Plasmodium falciparum Protein transport protein SEC31 (PF3D7_0214100)

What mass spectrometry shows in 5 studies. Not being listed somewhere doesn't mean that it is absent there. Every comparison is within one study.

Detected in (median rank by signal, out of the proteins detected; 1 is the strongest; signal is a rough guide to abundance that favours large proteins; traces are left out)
• cultured cells (Plasmodium falciparum with Homo sapiens) [rank 490 of 2500 (1 study)]
• cultured cells [rank 670 of 3800 (2 studies, 550 to 780)]
• asexual blood stage (Plasmodium falciparum with Homo sapiens) [rank 980 of 5900 (1 study)]
• stage V gametocytes [rank 720 of 2300 (1 study)]
• gametocytes [rank 1200 of 4300 (1 study)]